**Mus musculus Ighv9-1, Immunoglobulin heavy variable 9-1**

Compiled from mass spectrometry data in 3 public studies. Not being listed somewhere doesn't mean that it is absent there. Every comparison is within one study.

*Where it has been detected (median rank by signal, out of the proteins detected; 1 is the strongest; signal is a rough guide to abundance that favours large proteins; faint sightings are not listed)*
- bloodstream-form parasites (Trypanosoma brucei brucei with Mus musculus)  no. 1300 of 5300 (1 study)
- testis  no. 3400 of 7100 (2 studies, 2200 to 4700)

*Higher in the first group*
- blood plasma of C57BL/6 (Black) mice; 12 days after Trypanosoma brucei brucei infection vs before infection, in control Black mice: 24x (n=3)
- blood plasma of haptoglobin-knockout mice; 12 days after Trypanosoma brucei brucei infection vs before infection, in haptoglobin-knockout mice: 140x (n=3)